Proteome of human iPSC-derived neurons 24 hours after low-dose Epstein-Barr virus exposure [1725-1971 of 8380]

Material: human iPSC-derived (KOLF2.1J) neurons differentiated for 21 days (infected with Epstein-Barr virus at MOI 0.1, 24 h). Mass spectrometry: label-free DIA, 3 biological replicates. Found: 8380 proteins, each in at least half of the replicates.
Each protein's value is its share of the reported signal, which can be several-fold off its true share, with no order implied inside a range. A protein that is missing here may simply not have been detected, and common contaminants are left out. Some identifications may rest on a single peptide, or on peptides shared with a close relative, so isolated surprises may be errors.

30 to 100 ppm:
* ABCF1 – ATP-binding cassette sub-family F member 1
* ABLIM1 – Actin-binding LIM protein 1
* ACOT1/ACOT2 – Acyl-coenzyme A thioesterase 1
* ACSL1 – Long-chain-fatty-acid--CoA ligase 1
* ACSS2 – Acetyl-coenzyme A synthetase, cytoplasmic
* ACYP2 – Acylphosphatase-2
* ADD3 – Gamma-adducin
* ADK – Adenosine kinase
* ADRM1 – Proteasomal ubiquitin receptor ADRM1
* AGFG1 – Arf-GAP domain and FG repeat-containing protein 1
* AGL – Glycogen debranching enzyme
* AGPAT4 – 1-acyl-sn-glycerol-3-phosphate acyltransferase delta
* AKT1 – RAC-alpha serine/threonine-protein kinase
* ANXA6 – Annexin A6
* APLP2 – Amyloid beta precursor like protein 2
* APOO – MICOS complex subunit MIC26
* ARHGAP22 – Rho GTPase-activating protein 22
* ARL2 – ADP-ribosylation factor-like protein 2
* ARL6IP1 – ADP-ribosylation factor-like protein 6-interacting protein 1
* ARR3 – Arrestin-C
* ARRB1 – Beta-arrestin-1
* ATL2 – Atlastin-2
* ATP6V1G2 – V-type proton ATPase subunit G 2
* ATXN2L – Ataxin-2-like protein
* BAG6 – Large proline-rich protein BAG6
* BCAT2 – Branched-chain-amino-acid aminotransferase, mitochondrial
* BMP2K/AAK1 – BMP-2-inducible protein kinase
* BPNT1 – 3'(2'),5'-bisphosphate nucleotidase 1
* BRAF – Serine/threonine-protein kinase B-raf
* C11orf68 – UPF0696 protein C11orf68
* C8orf82 – UPF0598 protein C8orf82
* CAMKK2 – Calcium/calmodulin-dependent protein kinase kinase 2
* CARS2 – Probable cysteine--tRNA ligase, mitochondrial
* CBLB – E3 ubiquitin-protein ligase CBL-B
* CBS – Cystathionine beta-synthase
* CCDC6 – Coiled-coil domain-containing protein 6
* CDS2 – Phosphatidate cytidylyltransferase 2
* CDV3 – Protein CDV3 homolog
* CELF3/CELF4 – CUGBP Elav-like family member 3
* CEP41 – Centrosomal protein of 41 kDa
* CFAP20 – Cilia- and flagella-associated protein 20
* CHAT – Choline O-acetyltransferase
* CHLSN – Protein cholesin
* CLCN6 – H(+)/Cl(-) exchange transporter 6
* CNOT1 – CCR4-NOT transcription complex subunit 1
* CNPY3 – Protein canopy homolog 3
* CNTN2 – Contactin-2
* COPG1 – Coatomer subunit gamma-1
* CPT2 – Carnitine O-palmitoyltransferase 2, mitochondrial
* CSNK1E – Casein kinase I isoform epsilon
* CUL1 – Cullin-1
* DARS2 – Aspartate--tRNA ligase, mitochondrial
* DCAF7 – DDB1- and CUL4-associated factor 7
* DCTN2 – Dynactin subunit 2
* DDX21 – Nucleolar RNA helicase 2
* DHX36 – ATP-dependent DNA/RNA helicase DHX36
* DIP2C – Disco-interacting protein 2 homolog C
* DIS3L2 – DIS3-like exonuclease 2
* DLG4 – Disks large homolog 4
* DLGAP4 – Disks large-associated protein 4
* DMXL2 – DmX-like protein 2
* DNAJB6/DNAJB7/DNAJB3 – DnaJ homolog subfamily B member 6
* DOCK7 – Dedicator of cytokinesis protein 7
* DOLPP1 – Dolichyldiphosphatase 1
* DTX3 – Probable E3 ubiquitin-protein ligase DTX3
* DTYMK – Thymidylate kinase
* DUT – Deoxyuridine 5'-triphosphate nucleotidohydrolase, mitochondrial
* ECPAS – Proteasome adapter and scaffold protein ECM29
* EIF2B4 – Translation initiation factor eIF2B subunit delta
* EIF3K – Eukaryotic translation initiation factor 3 subunit K
* ELMO2 – Engulfment and cell motility protein 2
* EML1 – Echinoderm microtubule-associated protein-like 1
* ETHE1 – Persulfide dioxygenase ETHE1, mitochondrial
* EXOC3 – Exocyst complex component 3
* EXOC5 – Exocyst complex component 5
* EXOC7 – Exocyst complex component 7
* FBXL20/FBXL2 – F-box/LRR-repeat protein 20
* FHL1 – Four and a half LIM domains protein 1
* FKBP8 – Peptidyl-prolyl cis-trans isomerase FKBP8
* FLNA – Filamin-A
* FSD1L – FSD1-like protein
* FTO – Alpha-ketoglutarate-dependent dioxygenase FTO
* GCDH – Glutaryl-CoA dehydrogenase, mitochondrial
* GET4 – Golgi to ER traffic protein 4 homolog
* GFM1 – Elongation factor G, mitochondrial
* GIT1 – ARF GTPase-activating protein GIT1
* GLB1 – Beta-galactosidase
* GPAA1 – GPI-anchor transamidase component GPAA1
* GRK3/GRK2 – G protein-coupled receptor kinase 3
* GSDME – Gasdermin-E
* HARS2 – Histidine--tRNA ligase, mitochondrial
* HCFC1 – Host cell factor 1
* HGS – Hepatocyte growth factor-regulated tyrosine kinase substrate
* IFT27 – Intraflagellar transport protein 27 homolog
* IGF2R – Cation-independent mannose-6-phosphate receptor
* IGLON5 – IgLON family member 5
* ILVBL – 2-hydroxyacyl-CoA lyase 2
* INPP1 – Inositol polyphosphate 1-phosphatase
* IST1 – IST1 homolog
* JUP – Junction plakoglobin
* KATNAL1 – Katanin p60 ATPase-containing subunit A-like 1
* KCTD16/KCTD12 – BTB/POZ domain-containing protein KCTD16
* KDM1A – Lysine-specific histone demethylase 1A
* KIF13A/KIF13B – Kinesin-like protein KIF13A
* KIF3B – Kinesin-like protein KIF3B
* KLC2 – Kinesin light chain 2
* KPNA1 – Importin subunit alpha-5
* LGALS3BP – Galectin-3-binding protein
* LLGL1 – Lethal(2) giant larvae protein homolog 1
* LSM14A – Protein LSM14 homolog A
* MAPK8IP3 – C-Jun-amino-terminal kinase-interacting protein 3
* ME1 – NADP-dependent malic enzyme
* MECP2 – Methyl-CpG-binding protein 2
* MPC2 – Mitochondrial pyruvate carrier 2
* MRPL1 – Large ribosomal subunit protein uL1m
* MRPL19 – Large ribosomal subunit protein bL19m
* MRPL22 – Large ribosomal subunit protein uL22m
* MRPL24 – Large ribosomal subunit protein uL24m
* MRPL37 – Large ribosomal subunit protein mL37
* MRPL40 – Large ribosomal subunit protein mL40
* MRPS17 – Small ribosomal subunit protein uS17m
* MRPS22 – Small ribosomal subunit protein mS22
* MRPS28 – Small ribosomal subunit protein bS1m
* MRPS34 – Small ribosomal subunit protein mS34
* MRPS9 – Small ribosomal subunit protein uS9m
* MSI2 – RNA-binding protein Musashi homolog 2
* MT-CO1 – Cytochrome c oxidase subunit 1
* MYDGF – Myeloid-derived growth factor
* NAXD – ATP-dependent (S)-NAD(P)H-hydrate dehydratase
* NCK2 – Cytoplasmic protein NCK2
* NDRG3 – Protein NDRG3
* NDUFB5 – NADH dehydrogenase [ubiquinone] 1 beta subcomplex subunit 5, mitochondrial
* NHLRC2 – NHL repeat-containing protein 2
* NIF3L1 – NIF3-like protein 1
* NIT2 – Omega-amidase NIT2
* NOLC1 – Nucleolar and coiled-body phosphoprotein 1
* NPC2 – NPC intracellular cholesterol transporter 2
* NUDCD1 – NudC domain-containing protein 1
* NUDT16L1 – Tudor-interacting repair regulator protein
* NUMA1 – Nuclear mitotic apparatus protein 1
* NUMBL – Numb-like protein
* NUP155 – Nuclear pore complex protein Nup155
* NUP93 – Nuclear pore complex protein Nup93
* PAIP1 – Polyadenylate-binding protein-interacting protein 1
* PAK3 – Serine/threonine-protein kinase PAK 3
* PCK2 – Phosphoenolpyruvate carboxykinase [GTP], mitochondrial
* PDCD6 – Programmed cell death protein 6
* PELP1 – Proline-, glutamic acid- and leucine-rich protein 1
* PGM1 – Phosphoglucomutase-1
* PGP – Glycerol-3-phosphate phosphatase
* PHF24 – PHD finger protein 24
* PHPT1 – 14 kDa phosphohistidine phosphatase
* PICALM – Phosphatidylinositol-binding clathrin assembly protein
* PIP5K1C – Phosphatidylinositol 4-phosphate 5-kinase type-1 gamma
* PKN1 – Serine/threonine-protein kinase N1
* PMPCA – Mitochondrial-processing peptidase subunit alpha
* PMPCB – Mitochondrial-processing peptidase subunit beta
* PNN – Pinin
* POLDIP2 – Polymerase delta-interacting protein 2
* PPM1B – Protein phosphatase 1B
* PPOX – Protoporphyrinogen oxidase
* PPP1R21 – Protein phosphatase 1 regulatory subunit 21
* PPP1R9B – Neurabin-2
* PPP2R2D – Serine/threonine-protein phosphatase 2A 55 kDa regulatory subunit B delta isoform
* PRPF31 – U4/U6 small nuclear ribonucleoprotein Prp31
* PRPF40A – Pre-mRNA-processing factor 40 homolog A
* PRUNE1 – Exopolyphosphatase PRUNE1
* PTMS – Parathymosin
* RAB11FIP2 – Rab11 family-interacting protein 2
* RAB22A/RAB31 – Ras-related protein Rab-22A
* RAB3GAP1 – Rab3 GTPase-activating protein catalytic subunit
* RAB9A/RAB9B – Ras-related protein Rab-9A
* RABIF – Guanine nucleotide exchange factor MSS4
* RALGAPB – Ral GTPase-activating protein subunit beta
* RAP1A – Ras-related protein Rap-1A
* RASA1 – Ras GTPase-activating protein 1
* RBX1 – E3 ubiquitin-protein ligase RBX1
* RCN2 – Reticulocalbin-2
* RETREG3 – Reticulophagy regulator 3
* RHBDD2 – Rhomboid domain-containing protein 2
* RNPEP – Aminopeptidase B
* ROBO2 – Roundabout homolog 2
* RPL39P5/RPL39 – Putative ribosomal protein eL39-like 5
* RUNDC3A – RUN domain-containing protein 3A
* SCAMP1 – Secretory carrier-associated membrane protein 1
* SCD5 – Stearoyl-CoA desaturase 5
* SEC61B – Protein transport protein Sec61 subunit beta
* SEMA3C – Semaphorin-3C
* SEMA4D – Semaphorin-4D
* SF3B6 – Splicing factor 3B subunit 6
* SGIP1 – SH3-containing GRB2-like protein 3-interacting protein 1
* SH3GL1/SH3GL2 – Endophilin-A2
* SKIC8 – Superkiller complex protein 8
* SLC12A2 – Solute carrier family 12 member 2
* SLC27A4 – Long-chain fatty acid transport protein 4
* SMAD1/SMAD9 – Mothers against decapentaplegic homolog 1
* SMAD3/SMAD2 – Mothers against decapentaplegic homolog 3
* SMARCB1 – SWI/SNF-related matrix-associated actin-dependent regulator of chromatin subfamily B member 1
* SMC3 – Structural maintenance of chromosomes protein 3
* SMYD3 – Histone-lysine N-methyltransferase SMYD3
* SNRNP40 – U5 small nuclear ribonucleoprotein 40 kDa protein
* SNRPF – Small nuclear ribonucleoprotein F
* SNX18 – Sorting nexin-18
* SPIN1 – Spindlin-1
* SPRYD4 – SPRY domain-containing protein 4
* SRGAP3 – SLIT-ROBO Rho GTPase-activating protein 3
* SRP72 – Signal recognition particle subunit SRP72
* SRPRB – Signal recognition particle receptor subunit beta
* STAU1 – Double-stranded RNA-binding protein Staufen homolog 1
* STK39 – STE20/SPS1-related proline-alanine-rich protein kinase
* STRN4 – Striatin-4
* STUB1 – E3 ubiquitin-protein ligase CHIP
* STX12 – Syntaxin-12
* TACC2 – Transforming acidic coiled-coil-containing protein 2
* TBCA – Tubulin-specific chaperone A
* TCOF1 – Treacle protein
* TEX10 – Testis-expressed protein 10
* THYN1 – Thymocyte nuclear protein 1
* TM9SF4 – Transmembrane 9 superfamily member 4
* TMCO1 – Calcium load-activated calcium channel
* TMED5 – Transmembrane emp24 domain-containing protein 5
* TMEM63B – Mechanosensitive cation channel TMEM63B
* TMSB4X – Thymosin beta-4
* TNPO3 – Transportin-3
* TPD52 – Tumor protein D52
* TPD52L2 – Tumor protein D54
* TPT1 – TPT1-like protein
* TRAPPC4 – Trafficking protein particle complex subunit 4
* TRIM46 – Tripartite motif-containing protein 46
* TRIM71 – E3 ubiquitin-protein ligase TRIM71
* UBE2Q1 – Ubiquitin-conjugating enzyme E2 Q1
* UBE2Z – Ubiquitin-conjugating enzyme E2 Z
* UBR4 – E3 ubiquitin-protein ligase UBR4
* UL47 – Tegument protein UL47 from Human herpesvirus 1
* UMPS – Uridine 5'-monophosphate synthase
* UNC119B/UNC119 – Protein unc-119 homolog B
* USP11 – Ubiquitin carboxyl-terminal hydrolase 11
* VAMP2 – Vesicle-associated membrane protein 2
* VANGL2 – Vang-like protein 2
* VAPB – Vesicle-associated membrane protein-associated protein B/C
* VIPAS39 – Spermatogenesis-defective protein 39 homolog
* VPS11 – Vacuolar protein sorting-associated protein 11 homolog
* VPS33A – Vacuolar protein sorting-associated protein 33A
* VPS36 – Vacuolar protein-sorting-associated protein 36
* WDR18 – WD repeat-containing protein 18
* WNK2 – Serine/threonine-protein kinase WNK2
* XPO5 – Exportin-5